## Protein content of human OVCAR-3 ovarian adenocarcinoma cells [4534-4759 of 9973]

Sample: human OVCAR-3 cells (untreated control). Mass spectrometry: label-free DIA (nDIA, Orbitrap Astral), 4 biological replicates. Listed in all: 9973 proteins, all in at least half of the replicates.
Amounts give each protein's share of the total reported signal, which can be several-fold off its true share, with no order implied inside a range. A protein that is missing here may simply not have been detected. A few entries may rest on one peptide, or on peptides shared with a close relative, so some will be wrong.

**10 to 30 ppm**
{"gene": "ABCD2", "protein_name": "ATP-binding cassette sub-family D member 2"}
{"gene": "AK5", "protein_name": "Adenylate kinase isoenzyme 5"}
{"gene": "AKAP8L", "protein_name": "A-kinase anchor protein 8-like"}
{"gene": "ALG10", "protein_name": "Dol-P-Glc:Glc(2)Man(9)GlcNAc(2)-PP-Dol alpha-1,2-glucosyltransferase"}
{"gene": "ANKMY2", "protein_name": "Ankyrin repeat and MYND domain-containing protein 2"}
{"gene": "ANKRD27", "protein_name": "Ankyrin repeat domain-containing protein 27"}
{"gene": "ANKRD34B", "protein_name": "Ankyrin repeat domain-containing protein 34B"}
{"gene": "APTX", "protein_name": "Aprataxin"}
{"gene": "ARHGAP5", "protein_name": "Rho GTPase-activating protein 5"}
{"gene": "ARHGEF5", "protein_name": "Rho guanine nucleotide exchange factor 5"}
{"gene": "ARL2BP", "protein_name": "ADP-ribosylation factor-like protein 2-binding protein"}
{"gene": "ASAP1", "protein_name": "Arf-GAP with SH3 domain, ANK repeat and PH domain-containing protein 1"}
{"gene": "ASCC1", "protein_name": "Activating signal cointegrator 1 complex subunit 1"}
{"gene": "ASF1B", "protein_name": "Histone chaperone ASF1B"}
{"gene": "ATF7IP", "protein_name": "Activating transcription factor 7-interacting protein 1"}
{"gene": "ATM", "protein_name": "Serine-protein kinase ATM"}
{"gene": "AURKB", "protein_name": "Aurora kinase B"}
{"gene": "BRD2", "protein_name": "Bromodomain-containing protein 2"}
{"gene": "BRD3", "protein_name": "Bromodomain-containing protein 3"}
{"gene": "BRD9", "protein_name": "Bromodomain-containing protein 9"}
{"gene": "C1orf52", "protein_name": "UPF0690 protein C1orf52"}
{"gene": "CAMSAP2", "protein_name": "Calmodulin-regulated spectrin-associated protein 2"}
{"gene": "CBX8", "protein_name": "Chromobox protein homolog 8"}
{"gene": "CCDC18", "protein_name": "Coiled-coil domain-containing protein 18"}
{"gene": "CCDC59", "protein_name": "Thyroid transcription factor 1-associated protein 26"}
{"gene": "CCDC9", "protein_name": "Coiled-coil domain-containing protein 9"}
{"gene": "CCDC91", "protein_name": "Coiled-coil domain-containing protein 91"}
{"gene": "CCNC", "protein_name": "Cyclin-C"}
{"gene": "CD70", "protein_name": "CD70 antigen"}
{"gene": "CDC42BPA", "protein_name": "Serine/threonine-protein kinase MRCK alpha"}
{"gene": "CDC42EP1", "protein_name": "Cdc42 effector protein 1"}
{"gene": "CDK5RAP1", "protein_name": "Mitochondrial tRNA methylthiotransferase CDK5RAP1"}
{"gene": "CEP250", "protein_name": "Centrosome-associated protein CEP250"}
{"gene": "CEP290", "protein_name": "Centrosomal protein of 290 kDa"}
{"gene": "CEP43", "protein_name": "Centrosomal protein 43"}
{"gene": "CEP44", "protein_name": "Centrosomal protein of 44 kDa"}
{"gene": "CHRDL2", "protein_name": "Chordin-like protein 2"}
{"gene": "CLDN7", "protein_name": "Claudin-7"}
{"gene": "CLIP2", "protein_name": "CAP-Gly domain-containing linker protein 2"}
{"gene": "CLN5", "protein_name": "Bis(monoacylglycero)phosphate synthase CLN5"}
{"gene": "COA4", "protein_name": "Cytochrome c oxidase assembly factor 4 homolog, mitochondrial"}
{"gene": "COMMD3", "protein_name": "COMM domain-containing protein 3"}
{"gene": "COMMD7", "protein_name": "COMM domain-containing protein 7"}
{"gene": "CRAT", "protein_name": "Carnitine O-acetyltransferase"}
{"gene": "CRYBG3", "protein_name": "Very large A-kinase anchor protein"}
{"gene": "CXXC1", "protein_name": "CXXC-type zinc finger protein 1"}
{"gene": "CYB5R2", "protein_name": "NADH-cytochrome b5 reductase 2"}
{"gene": "DCBLD2", "protein_name": "Discoidin, CUB and LCCL domain-containing protein 2"}
{"gene": "DECR2", "protein_name": "Peroxisomal 2,4-dienoyl-CoA reductase [(3E)-enoyl-CoA-producing]"}
{"gene": "DOP1B", "protein_name": "Protein DOP1B"}
{"gene": "DPH1", "protein_name": "2-(3-amino-3-carboxypropyl)histidine synthase subunit 1"}
{"gene": "EDRF1", "protein_name": "Erythroid differentiation-related factor 1"}
{"gene": "EIF1AD", "protein_name": "Probable RNA-binding protein EIF1AD"}
{"gene": "EIF2D", "protein_name": "Eukaryotic translation initiation factor 2D"}
{"gene": "ELP5", "protein_name": "Elongator complex protein 5"}
{"gene": "EMC10", "protein_name": "ER membrane protein complex subunit 10"}
{"gene": "EPB41", "protein_name": "Protein 4.1"}
{"gene": "EPB41L1", "protein_name": "Band 4.1-like protein 1"}
{"gene": "ERBB2", "protein_name": "Receptor tyrosine-protein kinase erbB-2"}
{"gene": "ERCC3", "protein_name": "General transcription and DNA repair factor IIH helicase/translocase subunit XPB"}
{"gene": "ESRP1", "protein_name": "Epithelial splicing regulatory protein 1"}
{"gene": "EXOSC1", "protein_name": "Exosome complex component CSL4"}
{"gene": "FAM107A", "protein_name": "Actin-associated protein FAM107A"}
{"gene": "FAM20B", "protein_name": "Glycosaminoglycan xylosylkinase"}
{"gene": "FARP1", "protein_name": "FERM, ARHGEF and pleckstrin domain-containing protein 1"}
{"gene": "FCSK", "protein_name": "L-fucose kinase"}
{"gene": "FIBP", "protein_name": "Acidic fibroblast growth factor intracellular-binding protein"}
{"gene": "FN1", "protein_name": "Fibronectin"}
{"gene": "FNIP2", "protein_name": "Folliculin-interacting protein 2"}
{"gene": "FSD1", "protein_name": "Fibronectin type III and SPRY domain-containing protein 1"}
{"gene": "GFER", "protein_name": "FAD-linked sulfhydryl oxidase ALR"}
{"gene": "GHDC", "protein_name": "GH3 domain-containing protein"}
{"gene": "GID8", "protein_name": "Glucose-induced degradation protein 8 homolog"}
{"gene": "GLE1", "protein_name": "mRNA export factor GLE1"}
{"gene": "GOLGA6L6/GOLGA6L22", "protein_name": "Golgin subfamily A member 6-like protein 6"}
{"gene": "GOLIM4", "protein_name": "Golgi integral membrane protein 4"}
{"gene": "GOLPH3", "protein_name": "Golgi phosphoprotein 3"}
{"gene": "GON4L", "protein_name": "GON-4-like protein"}
{"gene": "GOSR1", "protein_name": "Golgi SNAP receptor complex member 1"}
{"gene": "GRB7", "protein_name": "Growth factor receptor-bound protein 7"}
{"gene": "GTF2H4", "protein_name": "General transcription factor IIH subunit 4"}
{"gene": "GTPBP1", "protein_name": "GTP-binding protein 1"}
{"gene": "HAUS4", "protein_name": "HAUS augmin-like complex subunit 4"}
{"gene": "HEATR5B", "protein_name": "HEAT repeat-containing protein 5B"}
{"gene": "HECTD3", "protein_name": "E3 ubiquitin-protein ligase HECTD3"}
{"gene": "HID1", "protein_name": "Protein HID1"}
{"gene": "HLA-E", "protein_name": "HLA class I histocompatibility antigen, alpha chain E"}
{"gene": "HPS6", "protein_name": "BLOC-2 complex member HPS6"}
{"gene": "HS2ST1", "protein_name": "Heparan sulfate 2-O-sulfotransferase 1"}
{"gene": "IFT74", "protein_name": "Intraflagellar transport protein 74 homolog"}
{"gene": "INTS4", "protein_name": "Integrator complex subunit 4"}
{"gene": "ISCA2", "protein_name": "Iron-sulfur cluster assembly 2 homolog, mitochondrial"}
{"gene": "KIAA2013", "protein_name": "Uncharacterized protein KIAA2013"}
{"gene": "KIFAP3", "protein_name": "Kinesin-associated protein 3"}
{"gene": "LDLRAP1", "protein_name": "Low density lipoprotein receptor adapter protein 1"}
{"gene": "LGALS9B", "protein_name": "Galectin-9B"}
{"gene": "LLGL1", "protein_name": "Lethal(2) giant larvae protein homolog 1"}
{"gene": "LRRC1", "protein_name": "Leucine-rich repeat-containing protein 1"}
{"gene": "LRRC8D", "protein_name": "Volume-regulated anion channel subunit LRRC8D"}
{"gene": "MANBA", "protein_name": "Beta-mannosidase"}
{"gene": "MAPK13", "protein_name": "Mitogen-activated protein kinase 13"}
{"gene": "MCL1", "protein_name": "Induced myeloid leukemia cell differentiation protein Mcl-1"}
{"gene": "MED13L", "protein_name": "Mediator of RNA polymerase II transcription subunit 13-like"}
{"gene": "MED16", "protein_name": "Mediator of RNA polymerase II transcription subunit 16"}
{"gene": "MED8", "protein_name": "Mediator of RNA polymerase II transcription subunit 8"}
{"gene": "MEOX1", "protein_name": "Homeobox protein MOX-1"}
{"gene": "MIDEAS", "protein_name": "Mitotic deacetylase-associated SANT domain protein"}
{"gene": "MRTFB", "protein_name": "Myocardin-related transcription factor B"}
{"gene": "MSLN", "protein_name": "Mesothelin"}
{"gene": "MT-CO1", "protein_name": "Cytochrome c oxidase subunit 1"}
{"gene": "MTFR1L", "protein_name": "Mitochondrial fission regulator 1-like"}
{"gene": "MTG1", "protein_name": "Mitochondrial ribosome-associated GTPase 1"}
{"gene": "MTMR9", "protein_name": "Myotubularin-related protein 9"}
{"gene": "MYO5A", "protein_name": "Unconventional myosin-Va"}
{"gene": "MZT2B", "protein_name": "Mitotic-spindle organizing protein 2B"}
{"gene": "NAGA", "protein_name": "Alpha-N-acetylgalactosaminidase"}
{"gene": "NDUFA7", "protein_name": "NADH dehydrogenase [ubiquinone] 1 alpha subcomplex subunit 7"}
{"gene": "NOL4L", "protein_name": "Nucleolar protein 4-like"}
{"gene": "NOM1", "protein_name": "Nucleolar MIF4G domain-containing protein 1"}
{"gene": "NOS1", "protein_name": "Nitric oxide synthase 1"}
{"gene": "NR2F2", "protein_name": "COUP transcription factor 2"}
{"gene": "NSMCE3", "protein_name": "Non-structural maintenance of chromosomes element 3 homolog"}
{"gene": "NSUN4", "protein_name": "5-cytosine rRNA methyltransferase NSUN4"}
{"gene": "NT5C3A", "protein_name": "Cytosolic 5'-nucleotidase 3A"}
{"gene": "NUB1", "protein_name": "NEDD8 ultimate buster 1"}
{"gene": "NUP58", "protein_name": "Nucleoporin p58/p45"}
{"gene": "ORC6", "protein_name": "Origin recognition complex subunit 6"}
{"gene": "OTUD7B", "protein_name": "OTU domain-containing protein 7B"}
{"gene": "OVCA2", "protein_name": "Esterase OVCA2"}
{"gene": "PBX2", "protein_name": "Pre-B-cell leukemia transcription factor 2"}
{"gene": "PEX16", "protein_name": "Peroxisomal membrane protein PEX16"}
{"gene": "PEX6", "protein_name": "Peroxisomal ATPase PEX6"}
{"gene": "PHAF1", "protein_name": "Phagosome assembly factor 1"}
{"gene": "PHC3", "protein_name": "Polyhomeotic-like protein 3"}
{"gene": "PHF3", "protein_name": "PHD finger protein 3"}
{"gene": "PIAS2", "protein_name": "E3 SUMO-protein ligase PIAS2"}
{"gene": "PIGK", "protein_name": "GPI-anchor transamidase"}
{"gene": "PIP5K1A", "protein_name": "Phosphatidylinositol 4-phosphate 5-kinase type-1 alpha"}
{"gene": "PITPNM1", "protein_name": "Membrane-associated phosphatidylinositol transfer protein 1"}
{"gene": "PLGRKT", "protein_name": "Plasminogen receptor (KT)"}
{"gene": "PLPP2", "protein_name": "Phospholipid phosphatase 2"}
{"gene": "PLSCR3", "protein_name": "Phospholipid scramblase 3"}
{"gene": "PNPLA6", "protein_name": "Patatin-like phospholipase domain-containing protein 6"}
{"gene": "POLA2", "protein_name": "DNA polymerase alpha subunit B"}
{"gene": "POLR1G", "protein_name": "DNA-directed RNA polymerase I subunit RPA34"}
{"gene": "POLR3C", "protein_name": "DNA-directed RNA polymerase III subunit RPC3"}
{"gene": "PPP1R9B", "protein_name": "Neurabin-2"}
{"gene": "PPP2R2D", "protein_name": "Serine/threonine-protein phosphatase 2A 55 kDa regulatory subunit B delta isoform"}
{"gene": "PPP6R1", "protein_name": "Serine/threonine-protein phosphatase 6 regulatory subunit 1"}
{"gene": "PRAF2", "protein_name": "PRA1 family protein 2"}
{"gene": "PRCC", "protein_name": "Proline-rich protein PRCC"}
{"gene": "PRSS12", "protein_name": "Neurotrypsin"}
{"gene": "PTER", "protein_name": "N-acetyltaurine hydrolase"}
{"gene": "PTPN14", "protein_name": "Tyrosine-protein phosphatase non-receptor type 14"}
{"gene": "PTPRK", "protein_name": "Receptor-type tyrosine-protein phosphatase kappa"}
{"gene": "PTRH1", "protein_name": "Peptidyl-tRNA hydrolase"}
{"gene": "RAB19", "protein_name": "Ras-related protein Rab-19"}
{"gene": "RAB27A", "protein_name": "Ras-related protein Rab-27A"}
{"gene": "RAB27B", "protein_name": "Ras-related protein Rab-27B"}
{"gene": "RAMACL", "protein_name": "RNA guanine-N7 methyltransferase-activating subunit-like protein"}
{"gene": "RBKS", "protein_name": "Ribokinase"}
{"gene": "RICTOR", "protein_name": "Rapamycin-insensitive companion of mTOR"}
{"gene": "RMC1", "protein_name": "Regulator of MON1-CCZ1 complex"}
{"gene": "RNF14", "protein_name": "E3 ubiquitin-protein ligase RNF14"}
{"gene": "ROMO1", "protein_name": "Reactive oxygen species modulator 1"}
{"gene": "RRM2B", "protein_name": "Ribonucleoside-diphosphate reductase subunit M2 B"}
{"gene": "RUSF1", "protein_name": "RUS family member 1"}
{"gene": "RXRA", "protein_name": "Retinoic acid receptor RXR-alpha"}
{"gene": "SCD5", "protein_name": "Stearoyl-CoA desaturase 5"}
{"gene": "SDE2", "protein_name": "Splicing regulator SDE2"}
{"gene": "SELENOH", "protein_name": "Selenoprotein H"}
{"gene": "SELENOI", "protein_name": "Ethanolaminephosphotransferase 1"}
{"gene": "SENP8", "protein_name": "Sentrin-specific protease 8"}
{"gene": "SEPHS2", "protein_name": "Selenide, water dikinase 2"}
{"gene": "SGF29", "protein_name": "SAGA-associated factor 29"}
{"gene": "SHARPIN", "protein_name": "Sharpin"}
{"gene": "SLC12A4", "protein_name": "Solute carrier family 12 member 4"}
{"gene": "SLC12A9", "protein_name": "Solute carrier family 12 member 9"}
{"gene": "SLC25A15", "protein_name": "Mitochondrial ornithine transporter 1"}
{"gene": "SLC25A17", "protein_name": "Peroxisomal membrane protein PMP34"}
{"gene": "SLC25A32", "protein_name": "Solute carrier family 25 member 32"}
{"gene": "SLC2A9", "protein_name": "Solute carrier family 2, facilitated glucose transporter member 9"}
{"gene": "SLC39A6", "protein_name": "Zinc transporter ZIP6"}
{"gene": "SLMAP", "protein_name": "Sarcolemmal membrane-associated protein"}
{"gene": "SLU7", "protein_name": "Pre-mRNA-splicing factor SLU7"}
{"gene": "SMPDL3B", "protein_name": "Acid sphingomyelinase-like phosphodiesterase 3b"}
{"gene": "SNX4", "protein_name": "Sorting nexin-4"}
{"gene": "SP100", "protein_name": "Nuclear autoantigen Sp-100"}
{"gene": "SREK1", "protein_name": "Splicing regulatory glutamine/lysine-rich protein 1"}
{"gene": "SRFBP1", "protein_name": "Serum response factor-binding protein 1"}
{"gene": "SS18", "protein_name": "Protein SSXT"}
{"gene": "STAT5A", "protein_name": "Signal transducer and activator of transcription 5A"}
{"gene": "STEAP3", "protein_name": "Metalloreductase STEAP3"}
{"gene": "STX8", "protein_name": "Syntaxin-8"}
{"gene": "SUDS3", "protein_name": "Sin3 histone deacetylase corepressor complex component SDS3"}
{"gene": "SUZ12", "protein_name": "Polycomb protein SUZ12"}
{"gene": "SYNJ1", "protein_name": "Synaptojanin-1"}
{"gene": "SZRD1", "protein_name": "SUZ RNA-binding domain-containing"}
{"gene": "TADA1", "protein_name": "Transcriptional adapter 1"}
{"gene": "TAP2", "protein_name": "Antigen peptide transporter 2"}
{"gene": "TBC1D2", "protein_name": "TBC1 domain family member 2A"}
{"gene": "TBPL1", "protein_name": "TATA box-binding protein-like 1"}
{"gene": "TJP3", "protein_name": "Tight junction protein ZO-3"}
{"gene": "TLE3", "protein_name": "Transducin-like enhancer protein 3"}
{"gene": "TM7SF2", "protein_name": "Delta(14)-sterol reductase TM7SF2"}
{"gene": "TMEM263", "protein_name": "Transmembrane protein 263"}
{"gene": "TNS1", "protein_name": "Tensin-1"}
{"gene": "TPRN", "protein_name": "Taperin"}
{"gene": "TRIM56", "protein_name": "E3 ubiquitin-protein ligase TRIM56"}
{"gene": "TXNDC15", "protein_name": "Thioredoxin domain-containing protein 15"}
{"gene": "TYW5", "protein_name": "tRNA wybutosine-synthesizing protein 5"}
{"gene": "UBAP1", "protein_name": "Ubiquitin-associated protein 1"}
{"gene": "UQCC6", "protein_name": "Ubiquinol-cytochrome c reductase complex assembly factor 6"}
{"gene": "USE1", "protein_name": "Vesicle transport protein USE1"}
{"gene": "VANGL1", "protein_name": "Vang-like protein 1"}
{"gene": "VMA12", "protein_name": "Vacuolar ATPase assembly protein VMA12"}
{"gene": "VRK2", "protein_name": "Serine/threonine-protein kinase VRK2"}
{"gene": "WDR73", "protein_name": "Integrator complex assembly factor WDR73"}
{"gene": "WDR91", "protein_name": "WD repeat-containing protein 91"}
{"gene": "WIPF1", "protein_name": "WAS/WASL-interacting protein family member 1"}
{"gene": "WLS", "protein_name": "Protein wntless homolog"}
{"gene": "XPO4", "protein_name": "Exportin-4"}
{"gene": "YEATS2", "protein_name": "YEATS domain-containing protein 2"}
{"gene": "YTHDC2", "protein_name": "3'-5' RNA helicase YTHDC2"}
{"gene": "ZBTB16", "protein_name": "Zinc finger and BTB domain-containing protein 16"}
{"gene": "ZMYM4", "protein_name": "Zinc finger MYM-type protein 4"}